**queC, 7-cyano-7-deazaguanine synthase in Pseudomonas aeruginosa**

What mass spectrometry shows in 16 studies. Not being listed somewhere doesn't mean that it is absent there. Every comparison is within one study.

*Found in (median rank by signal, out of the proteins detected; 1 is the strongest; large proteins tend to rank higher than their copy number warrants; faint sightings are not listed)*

cultured cells (Pseudomonas aeruginosa with Pseudomonas phage phiKZ) — rank 1200 of 3000 (2 studies, 1200 to 1300)
cultured cells (Pseudomonas aeruginosa with Pseudomonas phage WCHPA-P1) — rank 1600 of 3400 (1 study)
cultured cells — rank 1600 of 3000 (11 studies, middle half 1300 to 1600)
intracellular in epithelial cells (Pseudomonas aeruginosa with Homo sapiens) — rank 2900 of 4200 (1 study)

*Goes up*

10 µM calprotectin vs untreated [Pseudomonas aeruginosa PA14 cells grown in metal-replete chemically defined medium]: 1.7-fold (n=5)
oxaborole-resistant mutant 7 vs wild type [Pseudomonas aeruginosa cultured in LB medium to early stationary phase]: quantified only in Mutant 7 (n=4)
oxaborole-resistant mutant 10 vs wild type [Pseudomonas aeruginosa cultured in LB medium to early stationary phase]: quantified only in Mutant 10 (n=4)
oxaborole-resistant mutant 11 vs wild type [Pseudomonas aeruginosa cultured in LB medium to early stationary phase]: quantified only in Mutant 11 (n=4)

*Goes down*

carbenicillin (4 h) vs untreated 4 h control [Pseudomonas aeruginosa clinical isolate LESB58 grown in cation-adjusted Mueller-Hinton broth]: 2.7-fold (n=4)
3 h vs 1 h of growth [Pseudomonas aeruginosa PA14 liquid cultures]: 2.1-fold (n=4)
6 h vs 1 h of growth [Pseudomonas aeruginosa PA14 liquid cultures]: 5.2-fold (n=4)
10 h vs 1 h of growth [Pseudomonas aeruginosa PA14 liquid cultures]: 4-fold (n=4)